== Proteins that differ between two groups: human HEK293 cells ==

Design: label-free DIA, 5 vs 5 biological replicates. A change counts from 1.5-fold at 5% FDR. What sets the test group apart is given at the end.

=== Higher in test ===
gene	fold	same_direction_in
FADS2	2.6x	5/5
MARCHF5	2.4x	5/5
NFU1	2.3x	5/5
MTCH1	2.2x	5/5
TRABD	2.2x	5/5
SEC11C	2.2x	5/5
ACAD10	2.2x	4/4
METTL15	2.1x	5/5
MTRF1L	2.1x	5/5
TIMM17A	2.1x	5/5
ATP5MF	2.1x	5/5
MTFP1	2.1x	5/5
HSDL1	2.1x	5/5
TMEM186	2x	4/4
C15orf61	2x	5/5
ENDOG	2x	5/5
PUSL1	2x	5/5
ATP5MK	2x	5/5
PIK3R3	1.9x	5/5
ATP5ME	1.9x	5/5
COX11	1.9x	5/5
DHODH	1.9x	5/5
ATP5MG	1.9x	5/5
MFAP3	1.9x	5/5
MRPL30	1.9x	5/5
ALKBH1	1.9x	5/5
ATP5MJ	1.9x	5/5
FAR1	1.9x	5/5
MCU	1.9x	5/5
NT5C3A	1.9x	5/5
PCLAF	1.8x	5/5
MT-ATP6	1.8x	5/5
MT-ND4	1.8x	5/5
DDX28	1.8x	5/5
HIGD2A	1.8x	3/3
MGST1	1.8x	5/5
EID2	1.8x	5/5
TDRKH	1.8x	5/5
ATP5PB	1.8x	5/5
SCD	1.8x	5/5
MT-ATP8	1.8x	5/5
ATP5PD	1.7x	5/5
IDI1	1.7x	5/5
ETNK1	1.7x	5/5
SLC25A33	1.7x	5/5
ADIPOR1	1.7x	5/5
MRPS14	1.7x	5/5
FIS1	1.7x	5/5
MRPS10	1.7x	5/5
TIMM21	1.7x	5/5
TIMM17B	1.7x	5/5
EXOG	1.7x	5/5
MRPL28	1.7x	5/5
ATP5PO	1.7x	5/5
CENATAC	1.7x	5/5
TMEM65	1.7x	5/5
TOMM20	1.7x	5/5
MRPS12	1.7x	5/5
PTGR3	1.7x	5/5
MTCH2	1.7x	5/5
MRPS24	1.7x	5/5
MTO1	1.7x	5/5
SLC29A1	1.7x	5/5
FREM2	1.7x	5/5
DHDDS	1.6x	5/5
KBTBD7	1.6x	5/5
CYP51A1	1.6x	5/5
PDIK1L	1.6x	5/5
GTPBP10	1.6x	5/5
PTOV1	1.6x	5/5
METTL17	1.6x	5/5
MRPL22	1.6x	5/5
NOA1	1.6x	5/5
ATP5PF	1.6x	5/5
ATP5F1B	1.6x	5/5
SCD5	1.6x	5/5
CISD3	1.6x	5/5
SCO2	1.6x	5/5
CDK5RAP1	1.6x	5/5
MRPL27	1.6x	5/5
ATP5F1A	1.6x	5/5
MRPS11	1.6x	5/5
BTBD2	1.6x	4/4
GK	1.6x	5/5
ATP5F1C	1.6x	5/5
MPC2	1.6x	5/5
FDFT1	1.6x	5/5
FASTKD2	1.6x	5/5
ACSL4	1.6x	5/5
MTRR	1.6x	5/5
NDUFB11	1.6x	5/5
SKA1	1.6x	5/5
ATP5F1E/ATP5F1EP2	1.6x	5/5
MRPL3	1.6x	5/5
MRPL34	1.6x	5/5
MRPL41	1.6x	5/5
MCUB	1.6x	5/5
MRPS9	1.6x	5/5
FASN	1.6x	5/5
DMAC2	1.6x	5/5
MRPS33	1.6x	5/5
SFXN2	1.6x	5/5
MTARC1	1.6x	5/5
ATAD1	1.6x	5/5
MRPL19	1.6x	5/5
DYM	1.5x	5/5
TXNL1	1.5x	5/5
TMEM70	1.5x	5/5
MRPS35	1.5x	5/5
OXA1L	1.5x	5/5
MRPL14	1.5x	5/5
MRPS23	1.5x	5/5
LETMD1	1.5x	5/5
MRPL38	1.5x	5/5
MRPL40	1.5x	5/5
GTPBP8	1.5x	5/5
MRPL32	1.5x	5/5
NME4	1.5x	5/5
COLEC12	1.5x	5/5
DNAJC11	1.5x	5/5
IREB2	1.5x	5/5
MRPS17	1.5x	5/5
RPL36AL	1.5x	5/5
MRPL44	1.5x	5/5
TMEM126A	1.5x	5/5
ATXN7L3B	1.5x	5/5
CHCHD1	1.5x	5/5
MRPS5	1.5x	5/5
SDHC	1.5x	5/5
ME2	1.5x	5/5
COA3	1.5x	5/5
SMURF2	1.5x	5/5
RPL14	1.5x	5/5
SLC25A1	1.5x	5/5
MRPL39	1.5x	5/5
ISCA2	1.5x	5/5
MRPS7	1.5x	5/5
CCDC51	1.5x	5/5
UBXN8	1.5x	5/5
RBIS	1.5x	5/5
RHOT2	1.5x	5/5
NEO1	1.5x	5/5
PTPMT1	1.5x	5/5
MRPL20	1.5x	5/5
TRMT10C	1.5x	5/5
MRPL48	1.5x	5/5
MRM2	1.5x	5/5
MRPS15	1.5x	5/5
MRPL2	1.5x	5/5

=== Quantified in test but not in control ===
gene	replicates_detected
MFN2	5/5

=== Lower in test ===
symbol	fold	same_direction_in
HOXB6	3.2x	2/2
SLC7A11	2.7x	5/5
ASS1	2.4x	5/5
CRMP1	2.4x	4/4
INA	2.2x	5/5
FTL	2.2x	5/5
ANXA1	2.1x	5/5
CTH	2.1x	5/5
PCK2	1.9x	5/5
MRC2	1.9x	3/3
GNB5	1.9x	4/4
KIAA1217	1.9x	3/3
MANBA	1.9x	3/3
PSPH	1.9x	5/5
SMARCD3	1.9x	4/4
NEBL	1.9x	4/4
TOM1L2	1.9x	4/4
CARMIL2	1.9x	5/5
TPPP	1.9x	2/2
DOCK6	1.8x	3/3
TES	1.8x	5/5
STX3	1.8x	5/5
PECR	1.8x	4/4
GSTK1	1.8x	5/5
P2RX4	1.8x	4/4
APAF1	1.8x	5/5
TUBB4A	1.7x	5/5
RADX	1.7x	5/5
TNFRSF10B	1.7x	5/5
MAGED2	1.7x	5/5
EDIL3	1.7x	5/5
DNASE2	1.7x	5/5
BPGM	1.7x	5/5
CBS	1.7x	5/5
GPRC5C	1.7x	3/3
SELENOM	1.7x	5/5
RNASET2	1.7x	5/5
DHRS11	1.6x	2/2
GDAP1	1.6x	5/5
ATF3	1.6x	5/5
BACC1	1.6x	5/5
PNMA2	1.6x	5/5
TLCD3A	1.6x	5/5
TRIM38	1.6x	4/4
C11orf96	1.6x	5/5
CRELD1	1.6x	5/5
IFT56	1.6x	3/3
ASNS	1.6x	5/5
ZNF800	1.6x	5/5
CBX5	1.6x	5/5
SPHK2	1.6x	4/5
TAX1BP3	1.6x	5/5
AKR1B1	1.6x	5/5
TMPO	1.6x	5/5
PSAT1	1.6x	5/5
YPEL5	1.6x	5/5
EIF4EBP1	1.6x	3/3
CEBPB	1.6x	5/5
PRCP	1.6x	5/5
MAN2B2	1.6x	3/3
SUN2	1.6x	5/5
KDM4A	1.6x	5/5
SELENOH	1.6x	5/5
ZYX	1.5x	5/5
CSPG4	1.5x	4/4
LARP6	1.5x	5/5
LIG3	1.5x	5/5
GALT	1.5x	5/5
DCLK1	1.5x	5/5
BLTP3B	1.5x	5/5
PODXL	1.5x	5/5
NOVA2	1.5x	5/5
ESYT2	1.5x	5/5
DVL2	1.5x	5/5
GNG4	1.5x	5/5
NES	1.5x	5/5
CNTNAP1	1.5x	3/3
CARS1	1.5x	5/5
RHEB	1.5x	5/5

The two groups: MFN2-FLAG re-expression vs MFN2 knockout. MFN2 knockout HEK293 cells were compared with the same knockout stably re-expressing FLAG-tagged mitofusin 2 (MFN2) at near-endogenous levels. MFN2 is an outer mitochondrial membrane GTPase required for mitochondrial fusion and implicated in mitochondrial protein quality control. Whole-cell proteomes were measured by label-free mass spectrometry.

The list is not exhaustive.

Restoring MFN2 raises many mitochondrial proteins, notably ATP synthase Fo subunits, the import component TIMM17A, mitoribosomal proteins and the calcium uniporter MCU. It lowers stress-responsive metabolic proteins such as SLC7A11, ASS1, CTH, PSPH and PCK2. The rescued line closely resembles wild-type cells, so these differences largely mirror the effects of MFN2 loss.